Saccharomyces cerevisiae Mitochondrial translation factor 2 (MTF2)

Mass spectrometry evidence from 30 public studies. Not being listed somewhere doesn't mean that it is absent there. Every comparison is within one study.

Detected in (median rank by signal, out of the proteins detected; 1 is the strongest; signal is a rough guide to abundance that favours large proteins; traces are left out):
* cultured cells  #2000 of 3800 (26 studies, middle half 1600 to 2300)

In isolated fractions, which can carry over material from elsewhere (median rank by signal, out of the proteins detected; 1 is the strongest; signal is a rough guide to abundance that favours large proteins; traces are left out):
* cultured cells, mitochondria  #730 of 2800 (3 studies, 220 to 990)

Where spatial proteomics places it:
* mitochondrion  yeast cells

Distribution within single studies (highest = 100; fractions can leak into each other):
* fractions of cultured cells: 3,000 g pellet 100, 1,000 g pellet 72, 6,000 g pellet 24

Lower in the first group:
* Saccharomyces cerevisiae cells grown in synthetic complete glucose medium; ups1Δ vs wild type: 1.7x (n=4)
* chromatin fraction of alpha-factor G1-arrested Saccharomyces cerevisiae cells; Zeocin vs untreated, in wild-type cells: 1.4x (n=3)
* Saccharomyces cerevisiae cells; 2 h recovery vs YPE growth, wild type: 1.5x (n=3)

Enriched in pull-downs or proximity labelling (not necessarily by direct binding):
* streptavidin pull-downs of desthiobiotin-labeled proteins from Saccharomyces cerevisiae cells; DestniID-Odc1 proximity labeling vs empty-vector control: 7.8x (n=3)